Sus scrofa DOCK7, Dedicator of cytokinesis 7 [A0A286ZJI5]

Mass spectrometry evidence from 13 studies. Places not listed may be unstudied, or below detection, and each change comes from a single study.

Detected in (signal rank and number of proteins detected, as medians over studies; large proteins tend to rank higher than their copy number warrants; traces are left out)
- anterior pituitary cells [rank 230 of 6400 (1 study)]
- pancreatic ductal organoids [rank 2000 of 8300 (1 study)]
- endometrium [rank 1700 of 5100 (1 study)]
- pituitary gland [rank 2200 of 6400 (1 study)]
- stomach fundus [rank 1700 of 2400 (1 study)]
- proximal colon [rank 2100 of 3500 (1 study)]
- granulosa cells [rank 2300 of 3700 (2 studies, 1600 to 3000)]
- pancreas [rank 3700 of 6500 (2 studies, 3200 to 4300)]
- caudate nucleus [rank 3400 of 5100 (1 study)]
- liver [rank 3700 of 5600 (1 study)]
- right ventricle [rank 3500 of 5000 (1 study)]
- lung [rank 4000 of 6100 (1 study)]